# CAPZB, F-actin-capping protein subunit beta, Chlorocebus sabaeus

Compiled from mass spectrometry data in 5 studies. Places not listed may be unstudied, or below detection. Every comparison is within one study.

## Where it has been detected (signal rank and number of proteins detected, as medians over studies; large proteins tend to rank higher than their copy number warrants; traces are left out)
• Vero E6 cells | no. 320 of 5100 (2 studies, 280 to 350)
• Vero E6 cells (Chlorocebus sabaeus with Severe acute respiratory syndrome coronavirus 2) | no. 430 of 4300 (4 studies, 220 to 1000)
• COS-7 cells | no. 610 of 7900 (1 study)